Title: Mycobacterium tuberculosis grcC1 – Nonaprenyl diphosphate synthase

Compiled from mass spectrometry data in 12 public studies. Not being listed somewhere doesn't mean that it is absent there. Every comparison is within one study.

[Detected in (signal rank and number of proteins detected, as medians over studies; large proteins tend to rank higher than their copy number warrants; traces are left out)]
* cultured cells	rank 560 of 2000 (11 studies, middle half 450 to 710)

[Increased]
* zinc-limited vs zinc-replete medium, in Mycobacterium tuberculosis H37Rv cultures in Sauton's medium: 3.1-fold (n=3)
* acid stress pH 4.5 vs pH 6.5, in culture filtrate of Mycobacterium tuberculosis clinical isolate S169 cultures: 2-fold (n=3)